# Mus musculus Dcbld2 (Discoidin, CUB and LCCL domain-containing protein 2)

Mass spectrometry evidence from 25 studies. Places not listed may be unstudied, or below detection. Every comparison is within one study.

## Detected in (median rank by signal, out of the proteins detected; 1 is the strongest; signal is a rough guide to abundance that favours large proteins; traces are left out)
* cerebrospinal fluid; rank 1100 of 1800 (1 study)
* Hepa 1-6 cells; rank 2400 of 7800 (1 study)
* podocytes; rank 2400 of 7400 (1 study)
* MII oocytes; rank 3600 of 5200 (2 studies, 3500 to 3700)
* anterior presomitic mesoderm; rank 4300 of 7500 (1 study)
* embryonic fibroblasts; rank 4500 of 7600 (2 studies, 4400 to 4600)
* cortex; rank 4500 of 6700 (1 study)
* posterior presomitic mesoderm; rank 4700 of 7400 (1 study)
* stomach; rank 4700 of 7100 (1 study)
* hippocampus; rank 4800 of 6800 (1 study)
* somites; rank 5200 of 7500 (1 study)
* hepatoma cells; rank 5600 of 8600 (1 study)
* brain; rank 6300 of 9400 (1 study)

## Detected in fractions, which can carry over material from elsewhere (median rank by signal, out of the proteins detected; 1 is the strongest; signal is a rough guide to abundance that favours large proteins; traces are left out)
* embryonic fibroblasts, cell surface; rank 140 of 570 (1 study)
* pancreatic cancer cells, cell surface; rank 150 of 590 (1 study)

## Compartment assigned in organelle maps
* plasma membrane; E14TG2a cells

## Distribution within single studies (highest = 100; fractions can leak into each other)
* fractions of 4T1 cells: motile vesicles 100, small extracellular vesicles 76, 2800 g pellet 30, blebbisomes 20, down to large extracellular vesicles 15

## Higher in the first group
* cerebrospinal fluid of 3-month-old C57BL/6J mice; pexidartinib (PLX3397) microglia depletion vs untreated control: 1.5× (n=9)
* mouse embryonic fibroblast (MEF) cells; osmotic stress (sucrose 450 mosm/L, 24 h) vs control medium, both Bpgm knockdown: 1.9× (n=5)
* mouse MH22a hepatoma cells; tirapazamine-resistant subline (kept in 5 µM tirapazamine) vs parental line: 1.5× (n=3)

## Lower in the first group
* secreted proteins in concentrated culture supernatant of mouse 9091 pancreatic cancer cells; trametinib plus nintedanib (3 days) vs untreated: 2.5× (n=3)
* secreted proteins in concentrated culture supernatant of mouse 9091 pancreatic cancer cells; trametinib plus nintedanib (7 days) vs untreated: 9× (n=3)
* mouse embryonic fibroblasts and early iPSC colonies during reprogramming with Yamanaka factors; day 3 vs day 0 of reprogramming, CYLD-deficient: 2.7× (n=3)
* conditioned medium of cultured pancreatic cancer cells derived from KPCP mouse tumors; BB94 vs DMSO: 1.6× (n=3)

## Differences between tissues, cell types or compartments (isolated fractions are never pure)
* extracellular vesicles from mouse 4T1 breast cancer cells; MoVes vs large EVs: 5.8× higher (n=3)

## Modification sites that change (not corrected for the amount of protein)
* S582 phosphorylation (Q91ZV3): quiescent primary lung fibroblasts from mice, grown to confluence in culture; 32 °C vs 37 °C, both in 350 mOsm/l medium: 1.5× lower (n=2)
* S601 phosphorylation (Q91ZV3): ULK1/ULK2 double knockout mouse embryonic fibroblasts; HBSS starvation (1 h) vs fed DMEM, in ULK1-re-expressing cells: 2.5× higher (n=5)
* Y560 phosphotyrosine (Q91ZV3): mouse NMuMG mammary epithelial cells stably expressing the indicated construct; Fgfr2 lacking exon 18 vs full-length Fgfr2: 1.9× lower (n=3)
* Y727 phosphotyrosine (Q91ZV3): mouse NMuMG mammary epithelial cells stably expressing the indicated construct; Fgfr2 lacking exon 18 vs full-length Fgfr2: 2.5× lower (n=3)